Antibody-guided APEX2 labelling around SunTag-lamin A in methanol-fixed human HEK293T cells

HEK293T cells expressed lamin A either carrying a short SunTag peptide epitope or untagged. After methanol fixation, the cells were incubated with a purified fusion of the anti-SunTag single-chain antibody and APEX2, which should bind only the tagged lamin. Biotin-phenol and hydrogen peroxide were then added so that proteins near the bound enzyme were biotinylated, captured on streptavidin and identified by mass spectrometry. The untagged lamin sample controls for nonspecific antibody binding, bead background and naturally biotinylated proteins.

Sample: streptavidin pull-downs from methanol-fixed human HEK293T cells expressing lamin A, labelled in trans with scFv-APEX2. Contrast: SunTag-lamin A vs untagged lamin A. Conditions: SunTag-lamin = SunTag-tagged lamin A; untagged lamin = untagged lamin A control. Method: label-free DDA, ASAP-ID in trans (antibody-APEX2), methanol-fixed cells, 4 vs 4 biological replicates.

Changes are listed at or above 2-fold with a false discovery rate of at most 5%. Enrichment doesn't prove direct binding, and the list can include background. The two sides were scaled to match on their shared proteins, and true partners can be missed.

Of 2420 proteins compared, 10 were enriched.

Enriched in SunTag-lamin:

| gene name | description | factor | same direction in |
| --- | --- | --- | --- |
| LMNA | Prelamin-A/C | 11x | 4/4 |
| TPR | Nucleoprotein TPR | 5.1x | 4/4 |
| LMNB1 | Lamin-B1 | 4x | 4/4 |
| NUP210 | Nuclear pore membrane glycoprotein 210 | 2.3x | 4/4 |
| RPA2 | Replication protein A 32 kDa subunit | 2.2x | 4/4 |
| SAFB | Scaffold attachment factor B1 | 2.1x | 4/4 |
| FLNC | Filamin-C | 2.1x | 4/4 |
| PSMD10 | 26S proteasome non-ATPase regulatory subunit 10 | 2.1x | 4/4 |
| TOR1AIP1 | Torsin-1A-interacting protein 1 | 2x | 4/4 |
| ARID1A | AT-rich interactive domain-containing protein 1A | 2x | 4/4 |

A small set of proteins passes the enrichment test. Lamin A, the tagged bait, leads, followed by the nuclear basket protein TPR, lamin B1 and the pore membrane protein NUP210. LAP1 (TOR1AIP1) is also enriched, and all of these sit at the nuclear envelope.